**bshC (Putative cysteine ligase BshC) in Bacillus subtilis [P55342]**

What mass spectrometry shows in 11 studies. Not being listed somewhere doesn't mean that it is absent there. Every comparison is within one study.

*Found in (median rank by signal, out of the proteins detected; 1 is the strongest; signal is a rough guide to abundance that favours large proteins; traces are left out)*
  spores	no. 490 of 1500 (2 studies, 450 to 530)
  pellicle biofilm	no. 700 of 2500 (1 study)
  spores and germinating cells	no. 550 of 1500 (1 study)
  cultured cells	no. 700 of 1700 (6 studies, 250 to 1000)

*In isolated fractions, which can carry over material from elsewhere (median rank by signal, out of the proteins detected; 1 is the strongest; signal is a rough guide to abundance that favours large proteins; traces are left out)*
  cultured cells, soluble fraction	no. 460 of 1700 (1 study)

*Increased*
  ymcA deletion vs wild type, late exponential phase — Bacillus subtilis 168 cells grown in LB — 1.6-fold (n=4)

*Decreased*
  subtilin-induced IsaA production (2 h) vs non-induced — cytosolic fraction of Bacillus subtilis 168 carrying pRAG3::isaA grown in LB medium — quantified only in non-induced (n=3)